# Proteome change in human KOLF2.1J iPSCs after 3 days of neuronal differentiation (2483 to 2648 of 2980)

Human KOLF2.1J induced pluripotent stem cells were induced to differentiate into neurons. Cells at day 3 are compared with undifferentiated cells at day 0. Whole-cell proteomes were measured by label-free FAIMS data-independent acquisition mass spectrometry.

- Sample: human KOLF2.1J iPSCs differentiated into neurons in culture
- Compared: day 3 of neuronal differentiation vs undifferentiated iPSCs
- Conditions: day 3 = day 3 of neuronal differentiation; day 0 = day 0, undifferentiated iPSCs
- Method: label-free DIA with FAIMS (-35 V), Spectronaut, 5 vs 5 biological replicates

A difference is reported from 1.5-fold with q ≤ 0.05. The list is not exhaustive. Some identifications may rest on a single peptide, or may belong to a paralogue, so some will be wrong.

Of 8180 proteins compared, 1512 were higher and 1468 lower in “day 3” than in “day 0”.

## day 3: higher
gene	protein_name	fold	replicates_agreeing
IPO13	Importin-13	1.7-fold	5/5
UNC13A	Protein unc-13 homolog A	1.7-fold	5/5
VPS52	Vacuolar protein sorting-associated protein 52 homolog	1.7-fold	5/5
ZC2HC1A	Zinc finger C2HC domain-containing protein 1A	1.7-fold	5/5
ASXL2	Putative Polycomb group protein ASXL2	1.7-fold	5/5
MAPK10	Stress-activated protein kinase JNK	1.7-fold	5/5
IRF2BP2	Interferon regulatory factor 2-binding protein 2	1.7-fold	5/5
MLYCD	Malonyl-CoA decarboxylase, mitochondrial	1.7-fold	5/5
STARD3NL	STARD3 N-terminal-like protein	1.7-fold	5/5
PRKX	cAMP-dependent protein kinase catalytic subunit PRKX	1.7-fold	5/5
UNK	RING finger protein unkempt homolog	1.7-fold	5/5
PHYH	Phytanoyl-CoA dioxygenase, peroxisomal	1.7-fold	5/5
ZFP37	Zinc finger protein 37 homolog	1.7-fold	5/5
IDH3G	Isocitrate dehydrogenase [NAD] subunit gamma, mitochondrial	1.7-fold	5/5
KCTD18	BTB/POZ domain-containing protein KCTD18	1.7-fold	5/5
RETSAT	All-trans-retinol 13,14-reductase	1.7-fold	5/5
MBLAC2	Acyl-coenzyme A thioesterase MBLAC2	1.7-fold	5/5
MARCHF5	E3 ubiquitin-protein ligase MARCHF5	1.7-fold	5/5
HLCS	Biotin--protein ligase	1.7-fold	5/5
RAB30	Ras-related protein Rab-30	1.7-fold	5/5
OSBPL7	Oxysterol-binding protein-related protein 7	1.7-fold	5/5
UBE2L6	Ubiquitin/ISG15-conjugating enzyme E2 L6	1.7-fold	5/5
MAP7D1	MAP7 domain-containing protein 1	1.7-fold	5/5
RPTOR	Regulatory-associated protein of mTOR	1.7-fold	5/5
RXRG	Retinoic acid receptor RXR-gamma	1.7-fold	5/5
EEF1AKMT1	EEF1A lysine methyltransferase 1	1.7-fold	5/5
AP2A2	AP-2 complex subunit alpha-2	1.7-fold	5/5
ZFY/ZFX	Zinc finger Y-chromosomal protein	1.7-fold	5/5
NCOA5	Nuclear receptor coactivator 5	1.7-fold	5/5
SLAIN1	SLAIN motif-containing protein 1	1.7-fold	5/5
PWWP3A	PWWP domain-containing DNA repair factor 3A	1.7-fold	5/5
CORO1C	Coronin-1C	1.7-fold	5/5
VDAC3	Non-selective voltage-gated ion channel VDAC3	1.7-fold	5/5
GSTO1	Glutathione S-transferase omega-1	1.7-fold	5/5
PPP1CB	Serine/threonine-protein phosphatase PP1-beta catalytic subunit	1.7-fold	5/5
DHRS11	Dehydrogenase/reductase SDR family member 11	1.7-fold	5/5
WDR76	WD repeat-containing protein 76	1.7-fold	5/5
CLCN5	H(+)/Cl(-) exchange transporter 5	1.7-fold	5/5
ZDHHC17	Palmitoyltransferase ZDHHC17	1.7-fold	5/5
IAH1	Isoamyl acetate-hydrolyzing esterase 1 homolog	1.7-fold	5/5
FAM114A2	Protein FAM114A2	1.7-fold	5/5
KBTBD2	Kelch repeat and BTB domain-containing protein 2	1.7-fold	5/5
SPARC	SPARC	1.7-fold	5/5
CYRIB	CYFIP-related Rac1 interactor B	1.7-fold	5/5
SUCLG1	Succinate--CoA ligase [ADP/GDP-forming] subunit alpha, mitochondrial	1.7-fold	5/5
E2F6	Transcription factor E2F6	1.7-fold	5/5
ATP2B1	Plasma membrane calcium-transporting ATPase 1	1.7-fold	5/5
NUDT10	Diphosphoinositol polyphosphate phosphohydrolase 3-alpha	1.7-fold	5/5
ZKSCAN8	Zinc finger protein with KRAB and SCAN domains 8	1.7-fold	5/5
SLC44A2	Choline transporter-like protein 2	1.7-fold	5/5
KDM4C	Lysine-specific demethylase 4C	1.7-fold	5/5
LOXL2	Lysyl oxidase homolog 2	1.7-fold	5/5
KIF5B	Kinesin-1 heavy chain	1.7-fold	5/5
SEL1L	Protein sel-1 homolog 1	1.7-fold	5/5
PPM1F	Protein phosphatase 1F	1.7-fold	5/5
MPRIP	Myosin phosphatase Rho-interacting protein	1.7-fold	5/5
PFN2	Profilin-2	1.7-fold	5/5
DCAF7	DDB1- and CUL4-associated factor 7	1.7-fold	5/5
ADK	Adenosine kinase	1.7-fold	5/5
TKFC	Triokinase/FMN cyclase	1.7-fold	5/5
KDM5D	Lysine-specific demethylase 5D	1.7-fold	5/5
RAPH1	Ras-associated and pleckstrin homology domains-containing protein 1	1.7-fold	5/5
SELENOO	Protein adenylyltransferase SelO, mitochondrial	1.7-fold	5/5
ZBTB34	Zinc finger and BTB domain-containing protein 34	1.6-fold	5/5
GSTK1	Glutathione S-transferase kappa 1	1.6-fold	5/5
DPM1	Dolichol-phosphate mannosyltransferase subunit 1	1.6-fold	5/5
RFX3	Transcription factor RFX3	1.6-fold	5/5
QDPR	Dihydropteridine reductase	1.6-fold	5/5
H1-3	Histone H1.3	1.6-fold	5/5
EDEM3	ER degradation-enhancing alpha-mannosidase-like protein 3	1.6-fold	5/5
CASK	Peripheral plasma membrane protein CASK	1.6-fold	5/5
FMR1	Fragile X messenger ribonucleoprotein 1	1.6-fold	5/5
RAB2B	Ras-related protein Rab-2B	1.6-fold	5/5
BORCS5	BLOC-1-related complex subunit 5	1.6-fold	5/5
FOXRED1	FAD-dependent oxidoreductase domain-containing protein 1	1.6-fold	5/5
ZNF580	Zinc finger protein 580	1.6-fold	4/5
GBE1	1,4-alpha-glucan-branching enzyme	1.6-fold	5/5
GLUL	Glutamine synthetase	1.6-fold	5/5
ABL2	Tyrosine-protein kinase ABL2	1.6-fold	5/5
GBA2	Non-lysosomal glucosylceramidase	1.6-fold	5/5
TMEM9B	Transmembrane protein 9B	1.6-fold	5/5
SNIP1	Smad nuclear-interacting protein 1	1.6-fold	5/5
GLYR1	Cytokine-like nuclear factor N-PAC	1.6-fold	5/5

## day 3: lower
symbol	name	fold	replicates_agreeing
KIF14	Kinesin-like protein KIF14	1.6-fold	5/5
QTRT2	Queuine tRNA-ribosyltransferase accessory subunit 2	1.6-fold	5/5
GRPEL2	GrpE protein homolog 2, mitochondrial	1.6-fold	5/5
TRIOBP	TRIO and F-actin-binding protein	1.6-fold	5/5
RHBDD3	Rhomboid domain-containing protein 3	1.6-fold	5/5
EML4	Echinoderm microtubule-associated protein-like 4	1.6-fold	5/5
RNF213	E3 ubiquitin-protein ligase RNF213	1.6-fold	5/5
MDM4	Protein Mdm4	1.6-fold	4/5
MCMBP	Mini-chromosome maintenance complex-binding protein	1.6-fold	5/5
AXIN1	Axin-1	1.6-fold	5/5
BTF3	Transcription factor BTF3	1.6-fold	5/5
RFXAP	Regulatory factor X-associated protein	1.6-fold	5/5
MPP1	55 kDa erythrocyte membrane protein	1.6-fold	5/5
CDC37	Hsp90 co-chaperone Cdc37	1.6-fold	5/5
LRRC1	Leucine-rich repeat-containing protein 1	1.6-fold	5/5
DNAJC1	DnaJ homolog subfamily C member 1	1.6-fold	5/5
ORC2	Origin recognition complex subunit 2	1.6-fold	5/5
NDE1	Nuclear distribution protein nudE homolog 1	1.6-fold	5/5
UST	Uronyl 2-sulfotransferase	1.6-fold	5/5
ANKRD17	Ankyrin repeat domain-containing protein 17	1.6-fold	5/5
PFKP	ATP-dependent 6-phosphofructokinase, platelet type	1.6-fold	5/5
UBAP2L	Ubiquitin associated protein 2 like	1.6-fold	5/5
CHPF	Chondroitin sulfate synthase 2	1.6-fold	5/5
COQ3	Ubiquinone biosynthesis O-methyltransferase, mitochondrial	1.6-fold	5/5
RPS12	Small ribosomal subunit protein eS12	1.6-fold	5/5
INCENP	Inner centromere protein	1.6-fold	5/5
CPNE2	Copine-2	1.6-fold	5/5
SASH1	SAM and SH3 domain-containing protein 1	1.6-fold	5/5
STK35	Serine/threonine-protein kinase 35	1.6-fold	5/5
SCO1	Protein SCO1 homolog, mitochondrial	1.6-fold	5/5
FBXW11	F-box/WD repeat-containing protein 11	1.6-fold	5/5
PABPC1	Polyadenylate-binding protein 1	1.6-fold	5/5
PSPH	Phosphoserine phosphatase	1.6-fold	5/5
WDCP	WD repeat and coiled-coil-containing protein	1.6-fold	5/5
CTU2	Cytoplasmic tRNA 2-thiolation protein 2	1.6-fold	5/5
RIF1	Telomere-associated protein RIF1	1.6-fold	5/5
NECAP2	Adaptin ear-binding coat-associated protein 2	1.6-fold	5/5
TRAF2	TNF receptor-associated factor 2	1.6-fold	5/5
BLTP3B	Bridge-like lipid transfer protein family member 3B	1.6-fold	5/5
DHX33	ATP-dependent RNA helicase DHX33	1.6-fold	5/5
TAX1BP1	Tax1-binding protein 1	1.6-fold	5/5
TMEM165	Putative divalent cation/proton antiporter TMEM165	1.6-fold	5/5
BTBD2	BTB/POZ domain-containing protein 2	1.6-fold	5/5
PEX3	Peroxisomal biogenesis factor 3	1.6-fold	5/5
TRERF1	Transcriptional-regulating factor 1	1.6-fold	4/4
POLR1C	DNA-directed RNA polymerases I and III subunit RPAC1	1.6-fold	5/5
TMEM94	Transmembrane protein 94	1.6-fold	5/5
CAPRIN1	Caprin-1	1.6-fold	5/5
ZFAND1	AN1-type zinc finger protein 1	1.6-fold	5/5
PRKAB2	5'-AMP-activated protein kinase subunit beta-2	1.6-fold	5/5
SBNO1	Protein strawberry notch homolog 1	1.6-fold	5/5
MB21D2	Nucleotidyltransferase MB21D2	1.6-fold	5/5
PPA1	Inorganic pyrophosphatase	1.6-fold	5/5
NACA	Nascent polypeptide-associated complex subunit alpha, muscle-specific form	1.6-fold	5/5
DAZAP1	DAZ-associated protein 1	1.6-fold	5/5
CNDP2	Cytosolic non-specific dipeptidase	1.6-fold	5/5
ACBD6	Acyl-CoA-binding domain-containing protein 6	1.6-fold	5/5
FIGLA	Factor in the germline alpha	1.6-fold	5/5
EMG1	Ribosomal RNA small subunit methyltransferase NEP1	1.6-fold	5/5
TPT1	Translationally-controlled tumor protein	1.6-fold	5/5
TSEN54	tRNA-splicing endonuclease subunit Sen54	1.6-fold	5/5
IDH1	Isocitrate dehydrogenase [NADP] cytoplasmic	1.6-fold	5/5
OCIAD1	OCIA domain-containing protein 1	1.6-fold	5/5
CHM	Rab proteins geranylgeranyltransferase component A 1	1.6-fold	5/5
ISYNA1	Inositol-3-phosphate synthase 1	1.6-fold	5/5
TRIM32	E3 ubiquitin-protein ligase TRIM32	1.6-fold	5/5
TFB2M	Dimethyladenosine transferase 2, mitochondrial	1.6-fold	5/5
SLC7A5	Large neutral amino acids transporter small subunit 1	1.6-fold	5/5
UBR4	E3 ubiquitin-protein ligase UBR4	1.6-fold	5/5
CSNK1G3	Casein kinase I isoform gamma-3	1.6-fold	5/5
UBAC1	Ubiquitin-associated domain-containing protein 1	1.6-fold	5/5
TUBB2A	Tubulin beta-2A chain	1.6-fold	5/5
IFT74	Intraflagellar transport protein 74 homolog	1.6-fold	5/5
TLE1	Transducin-like enhancer protein 1	1.6-fold	5/5
TLN1	Talin-1	1.6-fold	5/5
GCLM	Glutamate--cysteine ligase regulatory subunit	1.6-fold	5/5
MGME1	Mitochondrial genome maintenance exonuclease 1	1.6-fold	5/5
USP8	Ubiquitin carboxyl-terminal hydrolase 8	1.6-fold	5/5
UBE2H	Ubiquitin-conjugating enzyme E2 H	1.6-fold	5/5
WDR75	WD repeat-containing protein 75	1.6-fold	5/5
EEF1G	Elongation factor 1-gamma	1.6-fold	5/5
DDX20	Probable ATP-dependent RNA helicase DDX20	1.6-fold	5/5
PAICS	Bifunctional phosphoribosylaminoimidazole carboxylase/phosphoribosylaminoimidazole succinocarboxamide synthetase	1.6-fold	5/5